Library-matched metabolites in germinating maize (Zea mays) seeds

Maize seeds were sampled at four successive time points during sprouting, without any microbial inoculation. Metabolites were profiled by LC-MS/MS and named by matching fragment spectra against public spectral libraries.

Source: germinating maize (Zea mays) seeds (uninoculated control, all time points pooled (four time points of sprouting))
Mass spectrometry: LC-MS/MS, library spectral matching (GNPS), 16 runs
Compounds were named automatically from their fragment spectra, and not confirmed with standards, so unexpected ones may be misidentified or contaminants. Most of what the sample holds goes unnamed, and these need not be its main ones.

Diferuloylputrescine; seen in 16 of 16 runs
Feruloyltyramine; seen in 14 of 16 runs
Diferuloylspermidine; seen in 11 of 16 runs
Glycyl-phenylalanine; seen in 6 of 16 runs
Phenylalanine; seen in 5 of 16 runs
Sinapic acid; seen in 5 of 16 runs
pyroGlu-Pro; seen in 3 of 16 runs
N-Acetylproline; seen in 2 of 16 runs

Hydroxycinnamic acid amides dominate the list: the polyamine conjugates diferuloylputrescine and diferuloylspermidine, and feruloyltyramine. These are characteristic of maize kernels, where they accumulate in the bran and aleurone. Free phenylalanine and small dipeptides fit the breakdown of seed storage protein during germination.